**tmed1b (Transmembrane emp24 domain-containing protein 1b precursor), Danio rerio**

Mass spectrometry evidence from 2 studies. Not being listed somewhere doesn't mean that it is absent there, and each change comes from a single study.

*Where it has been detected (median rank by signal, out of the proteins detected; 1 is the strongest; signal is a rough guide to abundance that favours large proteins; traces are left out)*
- liver | no. 2200 of 5200 (1 study)
- PAC2 cells | no. 3300 of 6400 (1 study)

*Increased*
- day 28 (late stationary phase) vs day 4 (early exponential phase) [zebrafish PAC2 embryonic cell line cultured cells]: 2.1× (n=3)